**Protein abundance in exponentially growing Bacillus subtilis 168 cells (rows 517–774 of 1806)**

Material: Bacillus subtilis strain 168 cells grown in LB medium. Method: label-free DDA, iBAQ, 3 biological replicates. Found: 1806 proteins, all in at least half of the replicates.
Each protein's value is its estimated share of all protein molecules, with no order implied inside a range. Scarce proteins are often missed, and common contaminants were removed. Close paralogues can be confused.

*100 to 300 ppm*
gene,accession,protein_name
alaS,O34526,Alanine--tRNA ligase
bfmBB,P37942,Lipoamide acyltransferase component of branched-chain alpha-keto acid dehydrogenase complex
bfmBC,P54533,Dihydrolipoyl dehydrogenase
bglA,P42973,Aryl-phospho-beta-D-glucosidase BglA
bshB2,O31857,Probable N-acetyl-alpha-D-glucosaminyl L-malate deacetylase 2
cheV,P37599,Chemotaxis protein CheV
clpY,P39778,ATP-dependent protease ATPase subunit ClpY
comN,O32049,Post-transcriptional regulator ComN
dapG,Q04795,Aspartokinase 1
defA,P94462,Peptide deformylase 1
dnaN,P05649,Beta sliding clamp
efeM,P39596,Iron uptake system component EfeM
est,O32232,Carboxylesterase
ffh,P37105,Signal recognition particle protein
fhuD,P37580,Iron(3+)-hydroxamate-binding protein FhuD
fmt,P94463,Methionyl-tRNA formyltransferase
fruA,P71012,PTS system fructose-specific EIIABC component
fruK,O31714,1-phosphofructokinase
glpF,P18156,Glycerol uptake facilitator protein
gmk,O34328,Guanylate kinase
gyrA,P05653,DNA gyrase subunit A
gyrB,P05652,DNA gyrase subunit B
hemB,P30950,Delta-aminolevulinic acid dehydratase
hisS,O32039,Histidine--tRNA ligase
lepA,P37949,Elongation factor 4
lytC,Q02114,N-acetylmuramoyl-L-alanine amidase LytC
manA,O31646,Mannose-6-phosphate isomerase ManA
mcpA,P39214,Methyl-accepting chemotaxis protein McpA
mcpB,P39215,Methyl-accepting chemotaxis protein McpB
metG,P37465,Methionine--tRNA ligase
mhqR,O31672,HTH-type transcriptional regulator MhqR
mleN,P54571,Malate-2H(+)/Na(+)-lactate antiporter
msrB,P54155,Peptide methionine sulfoxide reductase MsrB
murE,Q03523,"UDP-N-acetylmuramoyl-L-alanyl-D-glutamate--2,6-diaminopimelate ligase"
murF,P96613,UDP-N-acetylmuramoyl-tripeptide--D-alanyl-D-alanine ligase
nfo,P54476,Probable endonuclease 4
nrdF,P50621,Ribonucleoside-diphosphate reductase subunit beta
opuAC,P46922,Glycine betaine-binding protein OpuAC
pbpC,P42971,Penicillin-binding protein 3
phoE,O07617,Uncharacterized phosphatase PhoE
pth,P37470,Peptidyl-tRNA hydrolase
queA,O32054,S-adenosylmethionine:tRNA ribosyltransferase-isomerase
rlbA,P05650,Probable ribosome maturation protein RlbA
rocF,P39138,Arginase
rsbT,P42411,Serine/threonine-protein kinase RsbT
sdaAA,O34607,"Probable L-serine dehydratase, alpha chain"
secDF,O32047,Protein translocase subunit SecDF
spo0J,P26497,Stage 0 sporulation protein J
srfAD,Q08788,Surfactin synthase thioesterase subunit
tasA,P54507,Major biofilm matrix component
thiE,P39594,Thiamine-phosphate synthase
tmk,P37537,Thymidylate kinase
udk,O32033,Uridine kinase
valS,Q05873,Valine--tRNA ligase
yceH,O34833,Uncharacterized protein YceH
ycsE,P42962,5-amino-6-(5-phospho-D-ribitylamino)uracil phosphatase YcsE
ydgH,P96706,Putative membrane protein YdgH
ydgI,P96707,Putative NAD(P)H nitroreductase YdgI
yhaM,O07521,3'-5' exoribonuclease YhaM
yhfE,O07603,Putative aminopeptidase YhfE
yhfI,O07607,Probable metallo-hydrolase YhfI
yjcN,O31636,Uncharacterized protein YjcN
yktB,Q45498,UPF0637 protein YktB
ylxR,P32728,Uncharacterized protein YlxR
ynzC,O31818,UPF0291 protein YnzC
yokF,O32001,SPbeta prophage-derived endonuclease YokF
ypuA,P31847,Uncharacterized protein YpuA
yqcF,P45941,Immunity protein YqcF
yrrB,O34452,TPR repeat-containing protein YrrB
yrrK,O34634,Putative pre-16S rRNA nuclease
ysdC,P94521,Putative aminopeptidase YsdC
ytiB,O34872,Putative carbonic anhydrase YtiB
ytkP,O34476,Probable cysteine synthase
ytzB,O32065,Uncharacterized protein YtzB
ytzE,O32067,Uncharacterized HTH-type transcriptional regulator YtzE
yugG,O05236,Uncharacterized HTH-type transcriptional regulator YugG
yutJ,O32117,NADH dehydrogenase-like protein YutJ
yvbI,O32246,Uncharacterized protein YvbI
yvcT,O32264,Probable 2-ketogluconate reductase
yvlB,O34628,Uncharacterized protein YvlB

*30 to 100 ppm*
symbol,accession,protein
alsS,Q04789,Acetolactate synthase
bdbD,O32218,Disulfide bond formation protein D
bdr,P50736,Bacilliredoxin reductase Bdr
cccB,O34594,Cytochrome c-551
cheA,P29072,Chemotaxis protein CheA
cinA,P46323,Putative competence-damage inducible protein
csoR,O32222,Copper-sensing transcriptional repressor CsoR
cspR,O31590,Putative tRNA (cytidine(34)-2'-O)-methyltransferase
cysS,Q06752,Cysteine--tRNA ligase
darB,O31698,Cyclic di-AMP receptor B
dctA,P96603,C4-dicarboxylate transport protein
dltE,P39577,Uncharacterized oxidoreductase DltE
dxr,O31753,1-deoxy-D-xylulose 5-phosphate reductoisomerase
etfA,P94551,Electron transfer flavoprotein subunit alpha
etfB,P94550,Electron transfer flavoprotein subunit beta
ezrA,O34894,Septation ring formation regulator EzrA
fabZ,P94584,3-hydroxyacyl-[acyl-carrier-protein] dehydratase FabZ
feuA,P40409,Iron-uptake system-binding protein
folB,P28823,Dihydroneopterin aldolase
folK,P29252,2-amino-4-hydroxy-6-hydroxymethyldihydropteridine pyrophosphokinase
ftsA,P28264,Cell division protein FtsA
ftsY,P51835,Signal recognition particle receptor FtsY
gamP,P39816,PTS system glucosamine-specific EIICBA component
glcD,P94535,Glycolate oxidase subunit GlcD
glyQ,P54380,Glycine--tRNA ligase alpha subunit
hemAT,O07621,Heme-based aerotactic transducer HemAT
hemC,P16616,Porphobilinogen deaminase
hemE,P32395,Uroporphyrinogen decarboxylase
hisC,P17731,Histidinol-phosphate aminotransferase
hmoA,O31534,Heme-degrading monooxygenase HmoA
hprK,O34483,HPr kinase/phosphorylase
ispH,P54473,4-hydroxy-3-methylbut-2-enyl diphosphate reductase
kbl,O31777,8-amino-7-oxononanoate synthase 1
ktrC,P39760,Ktr system potassium uptake protein C
lon1,P37945,Lon protease 1
map,P19994,Methionine aminopeptidase 1
mcsA,P37569,Protein-arginine kinase activator protein
mecA,P37958,Adapter protein MecA 1
menG,P31113,Demethylmenaquinone methyltransferase
mgsA,P42980,Methylglyoxal synthase
mgsR,P54503,Regulatory protein MgsR
miaB,O31778,tRNA-2-methylthio-N(6)-dimethylallyladenosine synthase
mnaA,P39131,UDP-N-acetylglucosamine 2-epimerase
mnmA,O35020,tRNA-specific 2-thiouridylase MnmA
mnmG,P25812,tRNA uridine 5-carboxymethylaminomethyl modification enzyme MnmG
moaD,O31706,Molybdopterin synthase sulfur carrier subunit
moaE,O31705,Molybdopterin synthase catalytic subunit
motA,P28611,Motility protein A
mreC,Q01466,Cell shape-determining protein MreC
mrgA,P37960,Metalloregulation DNA-binding stress protein
murAB,P19670,UDP-N-acetylglucosamine 1-carboxyvinyltransferase 2
murD,Q03522,UDP-N-acetylmuramoylalanine--D-glutamate ligase
murG,P37585,UDP-N-acetylglucosamine--N-acetylmuramyl-(pentapeptide) pyrophosphoryl-undecaprenol N-acetylglucosamine transferase
ndoA,P96622,Endoribonuclease EndoA
nfrA2,P94424,FMN reductase [NAD(P)H]
nrdE,P50620,Ribonucleoside-diphosphate reductase subunit alpha
nrgB,Q07428,Nitrogen regulatory PII-like protein
nrnA,O34600,Bifunctional oligoribonuclease and PAP phosphatase NrnA
nudF,P54570,ADP-ribose pyrophosphatase
ohrA,O34762,Organic hydroperoxide resistance protein OhrA
oppD,P24136,Oligopeptide transport ATP-binding protein OppD
pabA,P28819,Aminodeoxychorismate/anthranilate synthase component 2
panC,P52998,Pantothenate synthetase
patB,Q08432,Cystathionine beta-lyase PatB
phoH,P46343,PhoH-like protein
phoP,P13792,Alkaline phosphatase synthesis transcriptional regulatory protein PhoP
plsC,O07584,1-acyl-sn-glycerol-3-phosphate acyltransferase
plsX,P71018,Phosphate acyltransferase
pncB,O32090,Nicotinate phosphoribosyltransferase
ponA,P39793,Penicillin-binding protein 1A/1B
ppaX,Q9JMQ2,Pyrophosphatase PpaX
prmA,P54460,Ribosomal protein L11 methyltransferase
pyc,Q9KWU4,Pyruvate carboxylase
pyrR,P39765,Bifunctional protein PyrR
remA,Q7WY72,Extracellular matrix regulatory protein A
resD,P35163,Transcriptional regulatory protein ResD
ribBA,P17620,Riboflavin biosynthesis protein RibBA
rlmP,P94538,23S rRNA (guanosine(2553)-2'-O)-methyltransferase RlmP
rluB,P35159,Ribosomal large subunit pseudouridine synthase B
rnc,P51833,Ribonuclease 3
rnmV,P37547,Ribonuclease M5
rnpA,P25814,Ribonuclease P protein component
rnr,O32231,Ribonuclease R
rph,P28619,Ribonuclease PH
rsmA,P37468,Ribosomal RNA small subunit methyltransferase A
rsmG,P25813,Ribosomal RNA small subunit methyltransferase G
rsmH,Q07876,Ribosomal RNA small subunit methyltransferase H
rulQ,P32729,RNA-binding protein YlxQ
ruvA,O05392,Holliday junction branch migration complex subunit RuvA
secY,P16336,Protein translocase subunit SecY
serC,P80862,Phosphoserine aminotransferase
soj,P37522,Sporulation initiation inhibitor protein Soj
spo0A,P06534,Stage 0 sporulation protein A
spo0F,P06628,Sporulation initiation phosphotransferase F
spx,O31602,Global transcriptional regulator Spx
srfAA,P27206,Surfactin synthase subunit 1
srfAB,Q04747,Surfactin synthase subunit 2
sul,P28822,Dihydropteroate synthase
tagF,P13485,Teichoic acid poly(glycerol phosphate) polymerase
tagT,Q7WY78,Polyisoprenyl-teichoic acid--peptidoglycan teichoic acid transferase TagT
tagV,P96499,Polyisoprenyl-teichoic acid--peptidoglycan teichoic acid transferase TagV
tcyC,P39456,L-cystine import ATP-binding protein TcyC
tdh,O31776,L-threonine 3-dehydrogenase
tgt,O32053,Queuine tRNA-ribosyltransferase
topA,P39814,DNA topoisomerase 1
topB,P96583,DNA topoisomerase 3
trmB,O34522,tRNA (guanine-N(7)-)-methyltransferase
trmK,P54471,tRNA (adenine(22)-N(1))-methyltransferase
tsaE,O05515,tRNA threonylcarbamoyladenosine biosynthesis protein TsaE
wapI,Q07836,Immunity protein WapI
yaaT,P37541,Stage 0 sporulation protein YaaT
yabA,P37542,Replication initiation control protein YabA
yacO,Q06753,Putative TrmH family tRNA/rRNA methyltransferase YacO
ybyB,O31441,Uncharacterized protein YbyB
yckB,P42400,Probable ABC transporter extracellular-binding protein YckB
ydbJ,P96605,Uncharacterized ABC transporter ATP-binding protein YdbJ
yerH,O34629,Uncharacterized lipoprotein YerH
yfjT,O35041,Uncharacterized protein YfjT
yfmJ,O34812,Putative NADP-dependent oxidoreductase YfmJ
yfmP,O06474,HTH-type transcriptional regulator YfmP
yhcW,P54607,Putative phosphatase YhcW
yhfF,O07604,Uncharacterized protein YhfF
yhfQ,C0SP94,Putative ABC transporter substrate-binding lipoprotein YhfQ
yisK,O06724,Oxaloacetate tautomerase YisK
yitU,P70947,5-amino-6-(5-phospho-D-ribitylamino)uracil phosphatase YitU
yitV,P70948,Putative esterase YitV
yjqA,O34593,Uncharacterized protein YjqA
yjzI,C0H3Z3,Uncharacterized protein YjzI
ykhA,P49851,Uncharacterized acyl-CoA thioester hydrolase YkhA
yknW,O31709,Membrane protein YknW
ykoM,O34949,Uncharacterized HTH-type transcriptional regulator YkoM
yktA,Q45497,UPF0223 protein YktA
ykvY,O31689,Putative dipeptidase YkvY
ylbN,O34445,Uncharacterized protein YlbN
yloV,O34751,Protein YloV
ylxM,P37104,UPF0122 protein YlxM
ymaB,P50619,Protein YmaB
ymfH,O31766,Uncharacterized zinc protease YmfH
ymfM,O31771,Uncharacterized membrane protein YmfM
yncF/yosS,O31801,Deoxyuridine 5'-triphosphate nucleotidohydrolase YncF
yoeB,O34841,Uncharacterized protein YoeB
yojF,O31858,Uncharacterized protein YojF
yonS,O31942,SPbeta prophage-derived uncharacterized lipoprotein YonS
yozO,O31847,Uncharacterized protein YozO
ypgR,P54169,Uncharacterized protein YpgR
ypjD,P42979,Uncharacterized protein YpjD
yppF,P50834,Uncharacterized protein YppF
ypsC,P50840,Putative RNA methyltransferase YpsC
yqeH,P54453,Uncharacterized protein YqeH
yqfL,P54470,"Putative pyruvate, phosphate dikinase regulatory protein"
yqfO,P54472,GTP cyclohydrolase 1 type 2 homolog
yqhT,P54518,Uncharacterized peptidase YqhT
yrhE,Q795Y4,Putative formate dehydrogenase YrhE
yrhF,O05398,Uncharacterized protein YrhF
yslB,P42955,Uncharacterized protein YslB
ytcI,C0SPB0,Uncharacterized acyl--CoA ligase YtcI
ytjP,O34944,Putative dipeptidase YtjP
ytoP,O34924,Putative aminopeptidase YtoP
ytrE,O34392,ABC transporter ATP-binding protein YtrE
ytxK,P37876,Uncharacterized protein YtxK
yugK,O05240,Probable NADH-dependent butanol dehydrogenase 2
yutD,O32127,Putative antitoxin YutD
yutE,O32126,Putative RNase YutE
yvdD,O06986,LOG family protein YvdD
yvgL,O32208,Putative ABC transporter substrate-binding lipoprotein YvgL
yvrC,O34805,Uncharacterized ABC transporter substrate-binding lipoprotein YvrC
yvrD,O34782,Uncharacterized oxidoreductase YvrD
yvyC,P39737,Uncharacterized protein YvyC
yvzF,C0H3R3,Uncharacterized protein YvzF
ywbO,P39598,Uncharacterized protein YwbO
ywhB,P70994,2-hydroxymuconate tautomerase
ywlC,P39153,Threonylcarbamoyl-AMP synthase
ywnC,P71038,Uncharacterized protein YwnC
ywpF,P94588,Uncharacterized protein YwpF
ywzC,O32280,UPF0741 protein YwzC
yxaI,P42108,Uncharacterized protein YxaI
yxeB,P54941,Iron(3+)-hydroxamate-binding protein YxeB
yxjG,P42318,Uncharacterized protein YxjG